## Acyl-CoA-binding domain-containing protein 1 (ACBP1) in Oryza sativa [Q84SC3]

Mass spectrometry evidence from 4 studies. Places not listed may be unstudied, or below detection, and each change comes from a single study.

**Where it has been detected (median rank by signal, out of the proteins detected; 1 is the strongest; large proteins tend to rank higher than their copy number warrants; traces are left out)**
- shoot [rank 450 of 4300 (1 study)]
- shoot (Oryza sativa with Rhizoctonia solani) [rank 480 of 4300 (1 study)]
- seedling [rank 700 of 4200 (1 study)]
- cultured cells [rank 770 of 1900 (1 study)]
- seed [rank 2000 of 6000 (1 study)]

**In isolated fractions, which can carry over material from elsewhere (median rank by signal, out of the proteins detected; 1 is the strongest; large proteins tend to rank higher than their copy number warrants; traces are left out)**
- shoot, extracellular vesicles [rank 200 of 3900 (1 study)]
- shoot, extracellular vesicles (Oryza sativa with Rhizoctonia solani) [rank 280 of 3300 (1 study)]

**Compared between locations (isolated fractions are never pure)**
- Oryza sativa | seed vs leaf | 8× higher (n=3)